ARAF Serine/threonine-protein kinase A-Raf, Homo sapiens (entries 1 to 267 of 534)

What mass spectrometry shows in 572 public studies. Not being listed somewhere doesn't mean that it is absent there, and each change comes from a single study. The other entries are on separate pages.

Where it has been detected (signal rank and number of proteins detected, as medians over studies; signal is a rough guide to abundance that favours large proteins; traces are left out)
- iPSC-derived dopaminergic neurons; #1200 of 8800 (1 study)
- differentiated neural progenitor cells; #1400 of 5900 (1 study)
- HCT-15 cells; #1400 of 5400 (1 study)
- SUP-T1 cells; #1100 of 3100 (1 study)
- HPB-ALL cells; #1200 of 3200 (1 study)
- NCI-H660 cells; #2000 of 9500 (1 study)
- NCI-H929 cells; #2100 of 8500 (1 study)
- D283 Med cells; #2300 of 9600 (1 study)
- A549-hACE2 cells (Homo sapiens with Severe acute respiratory syndrome coronavirus 2); #2000 of 6700 (1 study)
- A549-hACE2 cells; #2000 of 6700 (1 study)
- OPM-2 cells; #2200 of 8100 (1 study)
- SW1990 cells; #2100 of 7000 (1 study)
- MOLT-16 cells; #1400 of 3400 (1 study)
- tumor; #2000 of 6200 (1 study)
- MCF7 and T47D cells; #2200 of 7400 (1 study)
- soleus muscle; #1900 of 5800 (1 study)
- KARPAS-45 cells; #1500 of 3400 (1 study)
- KBM-7 cells; #2200 of 7500 (1 study)
- SNU-387 cells; #2100 of 6300 (2 studies, 530 to 3600)
- GSC456 glioblastoma stem cells; #2200 of 7000 (1 study)
- MDA-MB-231 cells; #2100 of 6400 (14 studies, middle half 1900 to 3100)
- cultured adipocytes; #2100 of 6000 (1 study)
- kidney tubular epithelial cells; #2600 of 9200 (1 study)
- T2 cells; #1900 of 4700 (1 study)
- low-density neutrophils; #1600 of 3200 (1 study)
- NCI-H1975 cells; #2500 of 7900 (1 study)
- HK-2 cells (Homo sapiens with Severe acute respiratory syndrome coronavirus 2); #1800 of 4300 (1 study)
- naive T cells; #2100 of 5400 (1 study)
- A549 cells (Homo sapiens with Simian adenovirus Y25 with Severe acute respiratory syndrome coronavirus 2); #2300 of 6400 (1 study)
- T47D cells; #2200 of 5900 (3 studies, 2100 to 2200)
- skeletal muscle fibers; #1600 of 3200 (1 study)
- Caco-2 cells; #2200 of 6000 (2 studies, 2100 to 2300)
- blood neutrophils; #1900 of 4500 (3 studies, 1500 to 2000)
- Ishikawa cells; #2300 of 6800 (1 study)
- blood; #1700 of 3400 (1 study)
- intestinal organoid monolayers (Homo sapiens with microbial community); #2300 of 6300 (1 study)
- PSN1 cells; #2800 of 8900 (1 study)
- SW620 cells; #2400 of 6800 (3 studies, 2200 to 2900)
- OCI cells; #1600 of 2900 (1 study)
- kidney; #2400 of 6400 (1 study)
- HCCLM3 cells; #2300 of 5800 (1 study)
- granulosa cells; #2200 of 5700 (1 study)
- iPSC-derived microglia; #2400 of 6500 (3 studies, 2000 to 3500)
- memory T cells; #2200 of 5500 (1 study)
- liver spheroids; #2300 of 5900 (1 study)
- bone marrow stromal stem cells; #1800 of 3700 (1 study)
- KM12C cells; #2500 of 6800 (1 study)
- A549 cells (Homo sapiens with Influenza A virus); #2800 of 8800 (2 studies, 2800 to 2900)
- hepatic stellate cells; #2400 of 6400 (1 study)
- LOUCY cells; #1800 of 3600 (1 study)
- pancreatic stroma; #2200 of 5300 (1 study)
- PC-3 and PC-3M cells; #1600 of 2600 (1 study)
- KM12SM cells; #2500 of 6700 (1 study)
- prostate cancer organoids; #2600 of 7100 (1 study)
- HEK293A cells; #2100 of 4400 (1 study)
- MFM223 and MDA-MB-231 cells; #2600 of 6900 (1 study)
- KM12L4a cells; #2400 of 5600 (1 study)
- brain microvascular endothelial cells; #2600 of 6500 (2 studies, 1600 to 3500)
- JJN-3 cells; #2900 of 8400 (1 study)
- sperm; #2300 of 5000 (5 studies, 930 to 2800)
- T cells; #2300 of 5300 (2 studies, 2200 to 2500)
- LP-1 cells; #2900 of 8100 (1 study)
- Merkel cell carcinoma xenograft tumor (Homo sapiens with Mus musculus); #3400 of 11000 (1 study)
- umbilical vein endothelial cells; #2600 of 6200 (2 studies, 1100 to 4100)
- peripheral blood mononuclear cells; #2600 of 6100 (4 studies, 1600 to 3500)
- CD4+ CAR-T cells; #2300 of 5100 (1 study)
- K562 cells; #2700 of 6900 (17 studies, middle half 2300 to 3300)
- PC-3 cells; #2600 of 6400 (9 studies, middle half 2200 to 3400)
- U251 cells; #2700 of 6600 (2 studies, 2300 to 3100)
- SW480 cells; #3000 of 7900 (5 studies, 2500 to 5400)
- exocrine pancreas; #2700 of 6700 (1 study)
- Flp-In T-REx 293 cells; #3100 of 8300 (1 study)
- Hs 578T cells; #2500 of 5500 (1 study)
- THP-1 cells; #2500 of 5600 (4 studies, 1800 to 3600)
- H460 cells; #2700 of 6500 (1 study)
- JeKo-1 cells; #2500 of 5500 (1 study)
- iPSC-derived midbrain progenitor cells; #2700 of 6700 (1 study)
- MRC-5 cells; #2600 of 5900 (1 study)
- A431 cells; #3000 of 7900 (1 study)
- HAP1 cells; #2900 of 7200 (7 studies, 2100 to 4100)
- RPMI-8226 cells; #2700 of 6200 (2 studies, 2400 to 2900)
- vertebra bone marrow; #2500 of 5400 (1 study)
- metastatic pancreatic ductal adenocarcinoma tumor; #2900 of 7000 (1 study)
- monocytes; #1800 of 2800 (1 study)
- LM2 cells; #3000 of 7400 (1 study)
- U2OS cells; #2800 of 6700 (11 studies, middle half 2700 to 3600)
- LX-2 cells; #2900 of 7300 (2 studies, 2700 to 3200)
- BT-549 cells; #2700 of 5900 (4 studies, 1800 to 4400)
- MRC-5 cells (Homo sapiens with Simian adenovirus Y25 with Severe acute respiratory syndrome coronavirus 2); #2700 of 5900 (1 study)
- ARPE-19 cells; #2800 of 6600 (2 studies, 2400 to 3200)
- Ramos cells; #2800 of 6600 (3 studies, 2600 to 3000)
- CCRF-CEM cells; #2100 of 3600 (1 study)
- blood platelets; #2100 of 3700 (2 studies)
- SNU-423 cells; #2800 of 6600 (1 study)
- MAST109 cells; #3300 of 8700 (1 study)
- THP-1 cells (Homo sapiens with Semliki Forest virus); #2500 of 4900 (1 study)
- HEK293 cells; #3000 of 7100 (23 studies, middle half 2400 to 4100)
- kidney tubulointerstitium; #2900 of 6800 (1 study)
- liver sinusoidal endothelial cells; #2900 of 6800 (1 study)
- Mono-Mac-6 cells; #2700 of 6000 (1 study)
- colon; #2400 of 4800 (3 studies, 1900 to 4400)
- hepatocyte spheroids; #2100 of 3700 (1 study)
- pancreatic islets; #2700 of 5800 (2 studies, 2300 to 3100)
- breast tumor; #2500 of 4900 (3 studies, 2200 to 3200)
- EA.hy926 cells; #3100 of 7900 (2 studies, 2700 to 3600)
- LNCaP AI cells; #2900 of 6700 (1 study)
- Calu-3 cells (Homo sapiens with Severe acute respiratory syndrome coronavirus 2); #3100 of 7400 (4 studies, 2000 to 5100)
- H441 cells; #3100 of 7700 (2 studies, 2800 to 3500)
- KMS-34 cells; #2400 of 4700 (1 study)
- LNCaP cells; #2800 of 6300 (4 studies, 2500 to 3900)
- KCNR cells; #3400 of 8700 (1 study)
- colorectal tumor; #3600 of 10000 (1 study)
- pancreas; #2900 of 6200 (3 studies, 2300 to 3400)
- cholangiocytes; #3100 of 7500 (1 study)
- liver; #2500 of 4900 (12 studies, middle half 2000 to 2900)
- monocytes (Homo sapiens with Zika virus); #2000 of 2800 (1 study)
- glioma stem cells; #3400 of 8500 (2 studies, 1900 to 4900)
- Mast97 cells; #3400 of 8700 (1 study)
- cartilage chondrocytes; #2000 of 3100 (1 study)
- LS180 cells; #3800 of 11000 (1 study)
- platelets; #2200 of 3500 (3 studies, 520 to 2300)
- GP2d cells; #2900 of 6200 (1 study)
- stratum corneum; #2200 of 3500 (1 study)
- bronchoalveolar lavage fluid; #2500 of 4600 (1 study)
- pelvis bone marrow; #2800 of 5500 (1 study)
- pancreatic tumor; #3400 of 8200 (2 studies, 2600 to 4200)
- neutrophils; #2100 of 3200 (3 studies, 1300 to 2100)
- articular chondrocytes; #3200 of 7200 (1 study)
- A549 cells; #3200 of 7200 (19 studies, middle half 2800 to 3900)
- U-937 cells; #2900 of 6100 (4 studies, 2600 to 3200)
- kidney tubules; #2600 of 5000 (1 study)
- KGN cells; #2500 of 4600 (2 studies, 2300 to 2700)
- HaCaT cells (Homo sapiens with Human alphaherpesvirus 1); #2900 of 5800 (1 study)
- TEX cells; #3100 of 6800 (1 study)
- BT-474 cells; #3000 of 6100 (3 studies, 2600 to 3700)
- breast; #2900 of 5900 (1 study)
- lung tumor; #3100 of 6800 (2 studies, 2900 to 3400)
- esophagus; #2900 of 5900 (2 studies, 2800 to 3000)
- QBI-293 cells; #3200 of 7000 (1 study)
- MM6 cells; #2900 of 5900 (1 study)
- Ewing sarcoma cells; #3300 of 7300 (1 study)
- HT-29 cells; #3500 of 8300 (4 studies, 2600 to 4900)
- retinal pigment epithelium; #3200 of 7100 (1 study)
- kidney cortex; #3000 of 6200 (1 study)
- SH-SY5Y cells; #3700 of 9400 (5 studies, 2600 to 5100)
- MIA PaCa-2 cells; #3000 of 6100 (7 studies, 2300 to 4400)
- keratinocytes; #2400 of 3800 (1 study)
- U1 cells (Homo sapiens with Human immunodeficiency virus 1); #3100 of 6400 (1 study)
- CD8+ CAR-T cells; #3100 of 6400 (1 study)
- adrenal gland; #3200 of 6900 (2 studies, 2900 to 3500)
- jejunal enteroids; #3200 of 6700 (1 study)
- MV4-11 cells; #3200 of 6700 (5 studies, 2000 to 3800)
- iPSC-derived retinal pigment epithelium; #3400 of 7600 (1 study)
- MM.1S cells; #3000 of 5900 (7 studies, 2400 to 3700)
- hepatocytes; #2600 of 4300 (6 studies, 1900 to 2900)
- AsPC-1 cells; #2900 of 5300 (2 studies, 2700 to 3000)
- monocyte-derived macrophages; #3000 of 5800 (5 studies, 2200 to 4000)
- SIG-M5 cells; #3000 of 5800 (1 study)
- HL-60 cells; #3000 of 5700 (3 studies, 2200 to 3400)
- renal proximal tubular epithelial cells (Homo sapiens with BK polyomavirus); #3400 of 7500 (1 study)
- ML-2 cells; #3000 of 5800 (1 study)
- HEK293T cells; #3200 of 6400 (23 studies, middle half 2800 to 3700)
- HEK293 Flp-In cells; #3600 of 8400 (1 study)
- dermal fibroblasts; #3200 of 6400 (3 studies, 2400 to 4700)
- SaOS-2 cells; #3300 of 7000 (1 study)
- pancreatic neuroendocrine neoplasm; #3300 of 7000 (1 study)
- T-REx-293 cells; #3400 of 7100 (2 studies, 3100 to 3600)
- melanoma; #3400 of 7300 (3 studies, 3400 to 4400)
- SW1463 cells; #3700 of 8600 (1 study)
- exocrine pancreas parenchyma; #3100 of 5900 (1 study)
- skeletal muscle; #2700 of 4400 (2 studies, 2600 to 2700)
- HMy2.C1R cells; #3600 of 7700 (1 study)
- lymphoma cell lines; #3900 of 9100 (1 study)
- HT-1080 cells; #3700 of 8200 (3 studies, 3400 to 4200)
- induced pluripotent stem cells; #3600 of 7900 (8 studies, middle half 3300 to 4200)
- trophectoderm-like cells; #3800 of 8600 (1 study)
- LGG275 astrocytoma cells; #3000 of 5300 (1 study)
- NALM-6 cells; #3700 of 8100 (1 study)
- colon goblet cells; #3300 of 6800 (1 study)
- MDA-MB-468 cells; #3800 of 8800 (2 studies, 2300 to 5300)
- A549 cells (Homo sapiens with Human adenovirus C serotype 5); #3100 of 5600 (1 study)
- A-498 cells; #3500 of 7400 (1 study)
- HBEC3-KT cells; #2800 of 4600 (1 study)
- 1321N1 cells; #4300 of 11000 (1 study)
- mature monocyte-derived dendritic cells; #2500 of 3800 (1 study)
- tumor pericytes; #3100 of 5600 (1 study)
- heart left ventricle; #3400 of 6800 (2 studies, 3200 to 3600)
- skin; #2900 of 5000 (4 studies, 1900 to 3400)
- Panc 10.05 cells; #3000 of 5500 (1 study)
- Jurkat cells; #3500 of 7100 (8 studies, middle half 3000 to 3900)
- colon cancer cells; #3200 of 6100 (1 study)
- THP-1 macrophages; #3100 of 5500 (5 studies, 1200 to 4800)
- skull; #2700 of 4200 (2 studies, 2300 to 3100)
- anterior lens capsule; #3100 of 5500 (1 study)
- NCI-H292 cells; #3200 of 6000 (1 study)
- SD-1 cells; #3100 of 5700 (1 study)
- intermediate monocytes; #2700 of 4100 (1 study)
- ME-1 cells; #3200 of 5800 (1 study)
- organotypic epidermis; #3400 of 6700 (1 study)
- CD34+ hematopoietic stem/progenitor cells; #3500 of 7000 (1 study)
- U-87 MG cells; #3700 of 7900 (2 studies, 3500 to 3900)
- OE33 cells; #3100 of 5500 (1 study)
- SK-MEL-147 cells; #3800 of 8000 (1 study)
- EOL-1 cells; #3200 of 5900 (1 study)
- UT-7 cells; #3200 of 5900 (1 study)
- A375 cells; #3200 of 5900 (8 studies, middle half 2900 to 3400)
- PL-21 cells; #3200 of 5700 (1 study)
- A2780 cells; #3700 of 7600 (2 studies, 2700 to 4600)
- MEL202 R625G-DEG cells; #3800 of 7900 (1 study)
- brain; #3000 of 5100 (3 studies, 2800 to 3100)
- monocyte-derived mature dendritic cells (Homo sapiens with Human alphaherpesvirus 1); #2600 of 3900 (1 study)
- lung; #4000 of 8800 (3 studies, 3400 to 5200)
- colon mucosa; #3000 of 4900 (1 study)
- MCF-7 cells; #3600 of 7000 (14 studies, middle half 3000 to 3900)
- SCC13 cells; #2800 of 4400 (1 study)
- T24 cells; #3800 of 7700 (2 studies, 3200 to 4300)
- ovarian tumor; #3700 of 7300 (3 studies, 3300 to 4400)
- lentoid bodies; #4000 of 8700 (1 study)
- HUVEC-CS cells; #3300 of 5900 (1 study)
- OVCAR-8 cells; #3500 of 6600 (1 study)
- cardiac organoids; #3100 of 5100 (2 studies, 2400 to 3800)
- OCI-AML2 cells; #3400 of 6100 (1 study)
- BT-20 cells; #3900 of 8100 (1 study)
- Capan-2 cells; #3000 of 4900 (1 study)
- fibroblasts (Homo sapiens with Murine respirovirus); #3700 of 7300 (1 study)
- subcutaneous adipose tissue; #2700 of 3900 (1 study)
- monocyte-derived mature dendritic cells; #2700 of 3900 (1 study)
- HUVEC; #4000 of 8500 (3 studies, 3500 to 5500)
- OCI-AML3 cells; #3400 of 6000 (1 study)
- leukemic stem/progenitor cells; #3900 of 7800 (1 study)
- embryonic stem cells; #4200 of 9000 (3 studies, 2800 to 4500)
- NB4 cells; #3400 of 6000 (1 study)
- mesenchymal stem cells; #3700 of 7200 (2 studies, 3400 to 4100)
- fibroblasts; #3800 of 7300 (3 studies, 3000 to 4100)
- iPSC-derived endothelial cells; #3600 of 6700 (1 study)
- MCF10A cells; #3700 of 7300 (4 studies, 1700 to 4300)
- cultured cancer cells; #4000 of 8300 (1 study)
- Flp-In 293 cells; #3900 of 7700 (1 study)
- HPNE cells; #3100 of 4900 (1 study)
- jejunal enterocytes; #3500 of 6200 (1 study)
- SKM-1 cells; #3400 of 6000 (1 study)
- HPAC cells; #3500 of 6100 (1 study)
- MOLT-4 cells; #3200 of 5000 (1 study)
- BLM cells; #3900 of 7700 (1 study)
- prostate cancer cells; #4100 of 8400 (2 studies, 3400 to 4700)
- foreskin fibroblasts; #3800 of 7200 (1 study)
- bone marrow mesenchymal stromal cells; #3400 of 5800 (1 study)
- synovial fibroblasts; #3400 of 6000 (1 study)
- RS4;11 cells; #3400 of 5800 (1 study)
- colorectal cancer organoids; #3600 of 6400 (1 study)
- hTERT RPE-1 cells; #3900 of 7800 (2 studies, 3800 to 4000)
- OV81.2 cells; #3800 of 7200 (1 study)
- CD4+ T cells; #3900 of 7700 (2 studies, 2700 to 5100)
- skin fibroblasts; #3800 of 7300 (2 studies, 3200 to 4400)
- mobilized peripheral blood CD34+ cells; #4100 of 8300 (1 study)
- SK-MEL-2 cells; #4000 of 8000 (1 study)
- 293T cells (Homo sapiens with Severe acute respiratory syndrome coronavirus 2); #3900 of 7600 (1 study)
- Caco-2 cells (Homo sapiens with Severe acute respiratory syndrome coronavirus 2); #3200 of 4900 (1 study)
- Kasumi-1 cells; #3000 of 4500 (3 studies, 2300 to 3400)
- AML cells; #3500 of 5800 (4 studies, 2200 to 4000)
- 22Rv1 cells; #3500 of 6000 (5 studies, 1400 to 4400)
- A549 cells (Homo sapiens with Influenza B virus); #3300 of 5300 (1 study)
- HMC3 cells; #4100 of 8200 (1 study)
- urinary bladder; #3100 of 4600 (1 study)
- PANC-1 cells; #3900 of 7200 (4 studies, 1600 to 4800)
- OCI-Ly1 cells; #4100 of 7900 (1 study)
- 293T cells; #4000 of 7600 (1 study)